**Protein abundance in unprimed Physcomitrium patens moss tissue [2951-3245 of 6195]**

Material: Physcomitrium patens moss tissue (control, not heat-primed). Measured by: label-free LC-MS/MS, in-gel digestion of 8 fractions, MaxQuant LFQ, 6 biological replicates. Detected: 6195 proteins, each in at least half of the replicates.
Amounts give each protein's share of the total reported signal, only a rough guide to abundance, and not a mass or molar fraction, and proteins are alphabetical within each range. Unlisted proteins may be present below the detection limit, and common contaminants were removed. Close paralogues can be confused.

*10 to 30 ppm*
Arf6/ArfB-family small GTPase (ArfB1B2) from Physcomitrium patens; Calcineurin B-like protein 02 (CBL02) from Physcomitrium patens; Light-independent protochlorophyllide reductase iron-sulfur ATP-binding protein (chlL) from Physcomitrium patens; Golgi SNAP receptor complex member 1 (GOS1A2) from Physcomitrium patens; HD2 type histone deacetylase (HDT1501) from Physcomitrella patens; Histone H2A (HTA1511) from Physcomitrium patens; Phosphotransferase (hxk4) from Physcomitrium patens; Mitogen-activated protein kinase kinase 1a (MKK1a) from Physcomitrium patens; Cytosolic Fe-S cluster assembly factor NBP35 (NBP35) from Physcomitrium patens; Predicted protein (PHYPADRAFT_100442) from Physcomitrella patens; Predicted protein (PHYPADRAFT_105252) from Physcomitrella patens; Diacylglycerol kinase (PHYPADRAFT_106363) from Physcomitrella patens; Predicted protein (PHYPADRAFT_107354) from Physcomitrella patens; NFACT RNA-binding domain-containing protein (PHYPADRAFT_107835) from Physcomitrium patens; Chlorophyll a-b binding protein, chloroplastic (PHYPADRAFT_108014) from Physcomitrium patens; Predicted protein (PHYPADRAFT_108343) from Physcomitrella patens; Uncharacterized protein (PHYPADRAFT_109725) from Physcomitrium patens; glucose-6-phosphate 1-epimerase (PHYPADRAFT_110541) from Physcomitrium patens; Uncharacterized protein (PHYPADRAFT_110596) from Physcomitrium patens; Predicted protein (PHYPADRAFT_113309) from Physcomitrella patens; Uncharacterized protein (PHYPADRAFT_113608) from Physcomitrella patens; Predicted protein (PHYPADRAFT_113929) from Physcomitrella patens.
Predicted protein (PHYPADRAFT_114893) from Physcomitrella patens; Peroxidase (PHYPADRAFT_115024) from Physcomitrium patens; Reticulon-like protein (PHYPADRAFT_115357) from Physcomitrella patens; Predicted protein (PHYPADRAFT_115441) from Physcomitrella patens; Arogenate dehydratase (PHYPADRAFT_116601) from Physcomitrella patens; Uncharacterized protein (PHYPADRAFT_119916) from Physcomitrella patens; Ammonium transporter (PHYPADRAFT_120482) from Physcomitrium patens; Predicted protein (PHYPADRAFT_120883) from Physcomitrella patens; Predicted protein (PHYPADRAFT_121387) from Physcomitrella patens; ATP-dependent Clp protease proteolytic subunit (PHYPADRAFT_121697) from Physcomitrella patens; Phenylalanine ammonia-lyase (PHYPADRAFT_123116) from Physcomitrella patens; Predicted protein (PHYPADRAFT_123487) from Physcomitrella patens; 30S ribosomal protein S6 (PHYPADRAFT_123995) from Physcomitrium patens; Predicted protein (PHYPADRAFT_124139) from Physcomitrella patens; Predicted protein (PHYPADRAFT_124222) from Physcomitrella patens; Predicted protein (PHYPADRAFT_124339) from Physcomitrella patens; Predicted protein (PHYPADRAFT_125301) from Physcomitrella patens; Predicted protein (PHYPADRAFT_125522) from Physcomitrella patens; Predicted protein (PHYPADRAFT_125615) from Physcomitrella patens; Predicted protein (PHYPADRAFT_125747) from Physcomitrella patens; Predicted protein (PHYPADRAFT_125750) from Physcomitrella patens; Uncharacterized protein (PHYPADRAFT_126454) from Physcomitrella patens.
Predicted protein (PHYPADRAFT_126709) from Physcomitrella patens; NADH-cytochrome b5 reductase (PHYPADRAFT_127206) from Physcomitrella patens; Predicted protein (PHYPADRAFT_127529) from Physcomitrella patens; Predicted protein (PHYPADRAFT_127557) from Physcomitrella patens; Predicted protein (PHYPADRAFT_128338) from Physcomitrella patens; Predicted protein (PHYPADRAFT_129421) from Physcomitrella patens; DNA-directed RNA polymerase RpoA/D/Rpb3-type domain-containing protein (PHYPADRAFT_129844) from Physcomitrium patens; Predicted protein (PHYPADRAFT_130004) from Physcomitrella patens; Transmembrane 9 superfamily member (PHYPADRAFT_130518) from Physcomitrella patens; Predicted protein (PHYPADRAFT_131440) from Physcomitrella patens; Predicted protein (PHYPADRAFT_131969) from Physcomitrella patens; Predicted protein (PHYPADRAFT_132230) from Physcomitrella patens; Predicted protein (PHYPADRAFT_133793) from Physcomitrella patens; Predicted protein (PHYPADRAFT_134919) from Physcomitrella patens; Predicted protein (PHYPADRAFT_135531) from Physcomitrella patens; Predicted protein (PHYPADRAFT_135823) from Physcomitrella patens; Predicted protein (PHYPADRAFT_136893) from Physcomitrella patens; Predicted protein (PHYPADRAFT_136995) from Physcomitrella patens; Predicted protein (PHYPADRAFT_137344) from Physcomitrella patens; Predicted protein (PHYPADRAFT_137710) from Physcomitrella patens; Predicted protein (PHYPADRAFT_138051) from Physcomitrella patens; Predicted protein (PHYPADRAFT_139747) from Physcomitrella patens.
Predicted protein (PHYPADRAFT_140664) from Physcomitrella patens; Predicted protein (PHYPADRAFT_143694) from Physcomitrella patens; Galactose oxidase-like Early set domain-containing protein (PHYPADRAFT_144609) from Physcomitrium patens; Predicted protein (PHYPADRAFT_144692) from Physcomitrella patens; Predicted protein (PHYPADRAFT_144707) from Physcomitrella patens; Predicted protein (PHYPADRAFT_144802) from Physcomitrella patens; Predicted protein (PHYPADRAFT_145243) from Physcomitrella patens; Predicted protein (PHYPADRAFT_147034) from Physcomitrella patens; Predicted protein (PHYPADRAFT_147518) from Physcomitrella patens; Predicted protein (PHYPADRAFT_147714) from Physcomitrium patens; Predicted protein (PHYPADRAFT_148298) from Physcomitrella patens; Predicted protein (PHYPADRAFT_148539) from Physcomitrella patens; Kinesin-like protein (PHYPADRAFT_148565) from Physcomitrella patens; Predicted protein (PHYPADRAFT_148926) from Physcomitrella patens; Predicted protein (PHYPADRAFT_149034) from Physcomitrella patens; Predicted protein (PHYPADRAFT_149144) from Physcomitrella patens; Predicted protein (PHYPADRAFT_149221) from Physcomitrella patens; Predicted protein (PHYPADRAFT_150827) from Physcomitrella patens; Predicted protein (PHYPADRAFT_151401) from Physcomitrella patens; Predicted protein (PHYPADRAFT_151881) from Physcomitrella patens; Plastid lipid-associated protein/fibrillin conserved domain-containing protein (PHYPADRAFT_154038) from Physcomitrium patens; Predicted protein (PHYPADRAFT_156290) from Physcomitrella patens.
Predicted protein (PHYPADRAFT_159163) from Physcomitrella patens; DNA/RNA-binding protein Alba-like domain-containing protein (PHYPADRAFT_159193) from Physcomitrium patens; Uncharacterized protein (PHYPADRAFT_159520) from Physcomitrium patens; Formin-like protein (PHYPADRAFT_159530) from Physcomitrella patens; Predicted protein (PHYPADRAFT_15959) from Physcomitrella patens; Serine/threonine-protein phosphatase (PHYPADRAFT_160451) from Physcomitrium patens; Uncharacterized protein (PHYPADRAFT_161132) from Physcomitrella patens; Uncharacterized protein (PHYPADRAFT_161474) from Physcomitrium patens; Predicted protein (PHYPADRAFT_161774) from Physcomitrella patens; 30S ribosomal protein S6 (PHYPADRAFT_161866) from Physcomitrium patens; Predicted protein (PHYPADRAFT_162093) from Physcomitrella patens; Transportin-1 (PHYPADRAFT_162281) from Physcomitrium patens; UDP-glucuronate 4-epimerase (PHYPADRAFT_163131) from Physcomitrium patens; Predicted protein (PHYPADRAFT_163200) from Physcomitrella patens; Elongation factor 1 alpha (PHYPADRAFT_163704) from Physcomitrium patens; J domain-containing protein (PHYPADRAFT_163817) from Physcomitrium patens; Predicted protein (PHYPADRAFT_16503) from Physcomitrella patens; Predicted protein (PHYPADRAFT_165344) from Physcomitrella patens; Predicted protein (PHYPADRAFT_165484) from Physcomitrella patens; Predicted protein (PHYPADRAFT_165713) from Physcomitrella patens; Predicted protein (PHYPADRAFT_165720) from Physcomitrella patens; GIY-YIG domain-containing protein (PHYPADRAFT_166355) from Physcomitrium patens.
Transmembrane protein (PHYPADRAFT_166631) from Physcomitrium patens; Predicted protein (PHYPADRAFT_166751) from Physcomitrella patens; GS catalytic domain-containing protein (PHYPADRAFT_167624) from Physcomitrium patens; U6 snRNA-associated Sm-like protein LSm8 (PHYPADRAFT_167674) from Physcomitrium patens; Uncharacterized protein (PHYPADRAFT_167705) from Physcomitrium patens; Predicted protein (PHYPADRAFT_167783) from Physcomitrella patens; Mannose-6-phosphate isomerase (PHYPADRAFT_168973) from Physcomitrella patens; Phosphatase PP2A regulatory subunit A/Splicing factor 3B subunit 1-like HEAT repeat domain-containing protein (PHYPADRAFT_169067) from Physcomitrium patens; SH3 domain-containing protein (PHYPADRAFT_169082) from Physcomitrium patens; Predicted protein (PHYPADRAFT_169225) from Physcomitrella patens; Uncharacterized protein (PHYPADRAFT_169883) from Physcomitrium patens; acetyl-CoA carboxytransferase (PHYPADRAFT_170161) from Physcomitrium patens; Predicted protein (PHYPADRAFT_170164) from Physcomitrella patens; Predicted protein (PHYPADRAFT_170728) from Physcomitrella patens; Disease resistance R13L4/SHOC-2-like LRR domain-containing protein (PHYPADRAFT_171710) from Physcomitrium patens; Uncharacterized protein (PHYPADRAFT_173076) from Physcomitrium patens; Predicted protein (PHYPADRAFT_173206) from Physcomitrium patens; Predicted protein (PHYPADRAFT_173356) from Physcomitrella patens; Short-chain dehydrogenase/reductase SDR (PHYPADRAFT_173552) from Physcomitrium patens; Apyrase (PHYPADRAFT_175090) from Physcomitrium patens; Ubiquitin carboxyl-terminal hydrolase (PHYPADRAFT_176083) from Physcomitrella patens; Predicted protein (PHYPADRAFT_176678) from Physcomitrella patens.
NADH:ubiquinone reductase (non-electrogenic) (PHYPADRAFT_179555) from Physcomitrium patens; ubiquitinyl hydrolase 1 (PHYPADRAFT_180457) from Physcomitrium patens; eIF-4F 25 kDa subunit (PHYPADRAFT_180874) from Physcomitrium patens; CSC1-like protein ERD4 (PHYPADRAFT_180964) from Physcomitrium patens; Succinate dehydrogenase [ubiquinone] flavoprotein subunit, mitochondrial (PHYPADRAFT_181904) from Physcomitrella patens; Uncharacterized protein (PHYPADRAFT_183516) from Physcomitrium patens; Predicted protein (PHYPADRAFT_184063) from Physcomitrella patens; Predicted protein (PHYPADRAFT_184701) from Physcomitrella patens; Predicted protein (PHYPADRAFT_184801) from Physcomitrella patens; Predicted protein (PHYPADRAFT_185907) from Physcomitrella patens; Uncharacterized protein (PHYPADRAFT_186467) from Physcomitrium patens; HTH cro/C1-type domain-containing protein (PHYPADRAFT_186603) from Physcomitrium patens; Glycerol-3-phosphate dehydrogenase (PHYPADRAFT_186920) from Physcomitrium patens; Predicted protein (PHYPADRAFT_187695) from Physcomitrella patens; hydroxyacylglutathione hydrolase (PHYPADRAFT_187954) from Physcomitrium patens; Uncharacterized protein (PHYPADRAFT_188278) from Physcomitrium patens; Predicted protein (PHYPADRAFT_190444) from Physcomitrella patens; Large ribosomal subunit protein uL30m (PHYPADRAFT_190638) from Physcomitrium patens; Predicted protein (PHYPADRAFT_191206) from Physcomitrella patens; Predicted protein (PHYPADRAFT_192506) from Physcomitrella patens; ESCRT-II complex subunit VPS25 (PHYPADRAFT_194112) from Physcomitrium patens; Signal recognition particle subunit SRP72 (PHYPADRAFT_195231) from Physcomitrium patens.
Predicted protein (PHYPADRAFT_196540) from Physcomitrella patens; monodehydroascorbate reductase (NADH) (PHYPADRAFT_196577) from Physcomitrium patens; glucan endo-1,3-beta-D-glucosidase (PHYPADRAFT_196989) from Physcomitrium patens; Serpin domain-containing protein (PHYPADRAFT_200267) from Physcomitrium patens; Pre-mRNA-processing factor 19 (PHYPADRAFT_203375) from Physcomitrium patens; 6,7-dimethyl-8-ribityllumazine synthase (PHYPADRAFT_203635) from Physcomitrium patens; Methionine aminopeptidase 2 (PHYPADRAFT_203982) from Physcomitrium patens; Predicted protein (PHYPADRAFT_20669) from Physcomitrella patens; Predicted protein (PHYPADRAFT_212135) from Physcomitrella patens; riboflavin kinase (PHYPADRAFT_212359) from Physcomitrium patens; NEDD8-activating enzyme E1 regulatory subunit (PHYPADRAFT_212439) from Physcomitrium patens; Predicted protein (PHYPADRAFT_212652) from Physcomitrella patens; UBC core domain-containing protein (PHYPADRAFT_214589) from Physcomitrium patens; Predicted protein (PHYPADRAFT_215875) from Physcomitrella patens; Ribosomal protein L18 (PHYPADRAFT_216270) from Physcomitrium patens; Uncharacterized protein (PHYPADRAFT_216441) from Physcomitrium patens; Predicted protein (PHYPADRAFT_216575) from Physcomitrella patens; DUF538 family protein (PHYPADRAFT_217393) from Physcomitrium patens; Predicted protein (PHYPADRAFT_219403) from Physcomitrella patens; Predicted protein (PHYPADRAFT_22024) from Physcomitrella patens; Predicted protein (PHYPADRAFT_224017) from Physcomitrella patens; Predicted protein (PHYPADRAFT_224363) from Physcomitrella patens.
Coatomer subunit beta (PHYPADRAFT_225075) from Physcomitrium patens; Predicted protein (PHYPADRAFT_22569) from Physcomitrella patens; BRO1 domain-containing protein (PHYPADRAFT_226453) from Physcomitrium patens; Methyltransferase (PHYPADRAFT_228167) from Physcomitrella patens; Predicted protein (PHYPADRAFT_228394) from Physcomitrium patens; Predicted protein (PHYPADRAFT_229483) from Physcomitrella patens; Uncharacterized protein (PHYPADRAFT_231441) from Physcomitrium patens; Uncharacterized protein (PHYPADRAFT_233126) from Physcomitrium patens; CASP-like protein UU3 (PHYPADRAFT_233235) from Physcomitrium patens; Predicted protein (PHYPADRAFT_233577) from Physcomitrella patens; AAA+ ATPase domain-containing protein (PHYPADRAFT_233909) from Physcomitrium patens; Pre-mRNA-splicing factor SYF1 (PHYPADRAFT_234525) from Physcomitrium patens; NOG1 (PHYPADRAFT_234548) from Physcomitrium patens; phenylalanine--tRNA ligase (PHYPADRAFT_234760) from Physcomitrium patens; J domain-containing protein (PHYPADRAFT_234806) from Physcomitrium patens; Predicted protein (PHYPADRAFT_25906) from Physcomitrella patens; Predicted protein (PHYPADRAFT_30285) from Physcomitrella patens; Predicted protein (PHYPADRAFT_30899) from Physcomitrium patens; Predicted protein (PHYPADRAFT_30913) from Physcomitrella patens; Uncharacterized protein (PHYPADRAFT_32573) from Physcomitrella patens; Predicted protein (PHYPADRAFT_36068) from Physcomitrella patens; Predicted protein (PHYPADRAFT_37483) from Physcomitrella patens.
Predicted protein (PHYPADRAFT_38591) from Physcomitrella patens; Predicted protein (PHYPADRAFT_40106) from Physcomitrella patens; Predicted protein (PHYPADRAFT_40635) from Physcomitrella patens; Predicted protein (PHYPADRAFT_4228) from Physcomitrella patens; Predicted protein (PHYPADRAFT_55274) from Physcomitrella patens; RRM domain-containing protein (PHYPADRAFT_55342) from Physcomitrium patens; Predicted protein (PHYPADRAFT_56062) from Physcomitrella patens; Predicted protein (PHYPADRAFT_57050) from Physcomitrella patens; Protein pelota homolog (PHYPADRAFT_63278) from Physcomitrium patens; THUMP domain-containing protein (PHYPADRAFT_63868) from Physcomitrium patens; Chalcone synthase (PHYPADRAFT_68833) from Physcomitrium patens; Predicted protein (PHYPADRAFT_74724) from Physcomitrella patens; Uncharacterized protein (PHYPADRAFT_76562) from Physcomitrella patens; Predicted protein (PHYPADRAFT_80634) from Physcomitrella patens; Predicted protein (PHYPADRAFT_82756) from Physcomitrella patens; Predicted protein (PHYPADRAFT_84579) from Physcomitrella patens; Predicted protein (PHYPADRAFT_86312) from Physcomitrella patens; Uncharacterized protein (PHYPADRAFT_95560) from Physcomitrium patens; ATP-binding cassette transporter, subfamily D, member 7, group PMP protein PpABCD7 (ppabcd7) from Physcomitrella patens; PpPPR_38 protein (PpPPR_38) from Physcomitrium patens; Arginine/serine-rich splicing factor RS27 transcript I (RS27) from Physcomitrium patens; Arginine/serine-rich splicing factor SC37 transcript I (SC37) from Physcomitrium patens.
Snf1 related kinase 1 (SNF1a) from Physcomitrium patens.

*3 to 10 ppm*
Uncharacterized protein (ALDH2A) from Physcomitrella patens; Qc-SNARE, BET1-family (BET1A1) from Physcomitrella patens; P06732xps; Predicted protein (PHYPADRAFT_110697) from Physcomitrium patens; Predicted protein (PHYPADRAFT_111967) from Physcomitrella patens; Predicted protein (PHYPADRAFT_113114) from Physcomitrella patens; 4-hydroxy-tetrahydrodipicolinate synthase (PHYPADRAFT_118128) from Physcomitrella patens; Transmembrane 9 superfamily member (PHYPADRAFT_118338) from Physcomitrella patens; Predicted protein (PHYPADRAFT_124620) from Physcomitrella patens; Predicted protein (PHYPADRAFT_127160) from Physcomitrella patens; Predicted protein (PHYPADRAFT_128384) from Physcomitrella patens; Predicted protein (PHYPADRAFT_132223) from Physcomitrella patens; Predicted protein (PHYPADRAFT_132841) from Physcomitrella patens; Predicted protein (PHYPADRAFT_134334) from Physcomitrella patens; Predicted protein (PHYPADRAFT_13586) from Physcomitrella patens; Predicted protein (PHYPADRAFT_136001) from Physcomitrella patens; Predicted protein (PHYPADRAFT_143161) from Physcomitrella patens; Predicted protein (PHYPADRAFT_144596) from Physcomitrella patens; Serine/threonine-protein phosphatase 2A activator (PHYPADRAFT_145341) from Physcomitrella patens; Predicted protein (PHYPADRAFT_146335) from Physcomitrella patens; Predicted protein (PHYPADRAFT_148429) from Physcomitrella patens; Predicted protein (PHYPADRAFT_150444) from Physcomitrella patens; PHYPADRAFT_150949 from Physcomitrella patens; Dynein light chain (PHYPADRAFT_151365) from Physcomitrium patens; Polyribonucleotide nucleotidyltransferase 2, mitochondrial (PHYPADRAFT_151398) from Physcomitrium patens; Predicted protein (PHYPADRAFT_151593) from Physcomitrella patens; Predicted protein (PHYPADRAFT_152940) from Physcomitrella patens.
Predicted protein (PHYPADRAFT_153139) from Physcomitrella patens; Uncharacterized protein (PHYPADRAFT_158431) from Physcomitrium patens; Uncharacterized protein (PHYPADRAFT_158739) from Physcomitrium patens; PCI domain-containing protein (PHYPADRAFT_158855) from Physcomitrium patens; Predicted protein (PHYPADRAFT_159378) from Physcomitrella patens; C2 domain-containing protein (PHYPADRAFT_161066) from Physcomitrium patens; Inositol-tetrakisphosphate 1-kinase (PHYPADRAFT_162726) from Physcomitrium patens; Predicted protein (PHYPADRAFT_169213) from Physcomitrella patens; Uncharacterized protein (PHYPADRAFT_172642) from Physcomitrium patens; Predicted protein (PHYPADRAFT_173455) from Physcomitrella patens; Band 7 domain-containing protein (PHYPADRAFT_177388) from Physcomitrium patens; Uncharacterized protein (PHYPADRAFT_182167) from Physcomitrium patens; Uncharacterized protein (PHYPADRAFT_183288) from Physcomitrium patens; UMP-CMP kinase (PHYPADRAFT_185342) from Physcomitrium patens; Tyrosine specific protein phosphatases domain-containing protein (PHYPADRAFT_185479) from Physcomitrium patens; Predicted protein (PHYPADRAFT_188347) from Physcomitrella patens; 60S ribosomal protein L7a (PHYPADRAFT_190571) from Physcomitrium patens; non-specific serine/threonine protein kinase (PHYPADRAFT_194812) from Physcomitrium patens; Predicted protein (PHYPADRAFT_195942) from Physcomitrella patens; Nascent polypeptide-associated complex subunit alpha-like UBA domain-containing protein (PHYPADRAFT_196224) from Physcomitrium patens; Predicted protein (PHYPADRAFT_200731) from Physcomitrella patens; Predicted protein (PHYPADRAFT_202850) from Physcomitrella patens; Predicted protein (PHYPADRAFT_202950) from Physcomitrella patens; Uncharacterized protein (PHYPADRAFT_205528) from Physcomitrella patens; Uncharacterized protein (PHYPADRAFT_205622) from Physcomitrella patens; Methyltransferase type 11 domain-containing protein (PHYPADRAFT_205965) from Physcomitrium patens; Predicted protein (PHYPADRAFT_206025) from Physcomitrella patens.
14-3-3 domain-containing protein (PHYPADRAFT_211050) from Physcomitrium patens; Peptidase S9 prolyl oligopeptidase catalytic domain-containing protein (PHYPADRAFT_214723) from Physcomitrium patens; Predicted protein (PHYPADRAFT_221990) from Physcomitrella patens; non-specific serine/threonine protein kinase (PHYPADRAFT_223433) from Physcomitrium patens; Peroxin-7 (PHYPADRAFT_227066) from Physcomitrium patens; Predicted protein (PHYPADRAFT_231834) from Physcomitrella patens; Uncharacterized protein (PHYPADRAFT_233718) from Physcomitrella patens; Predicted protein (PHYPADRAFT_234660) from Physcomitrella patens; NAD-dependent epimerase/dehydratase domain-containing protein (PHYPADRAFT_234923) from Physcomitrium patens; Ribosomal protein (PHYPADRAFT_24284) from Physcomitrella patens; Predicted protein (PHYPADRAFT_27579) from Physcomitrella patens; Predicted protein (PHYPADRAFT_39101) from Physcomitrella patens; Predicted protein (PHYPADRAFT_42241) from Physcomitrella patens; Predicted protein (PHYPADRAFT_45868) from Physcomitrella patens; Predicted protein (PHYPADRAFT_59849) from Physcomitrella patens; Predicted protein (PHYPADRAFT_71504) from Physcomitrella patens; Predicted protein (PHYPADRAFT_78151) from Physcomitrella patens; Predicted protein (PHYPADRAFT_95896) from Physcomitrella patens; Predicted protein (PHYPADRAFT_96549) from Physcomitrella patens; ATP-binding cassette transporter, subfamily B, member 12, group MDR/PGP protein PpABCB12 (ppabcb12) from Physcomitrium patens.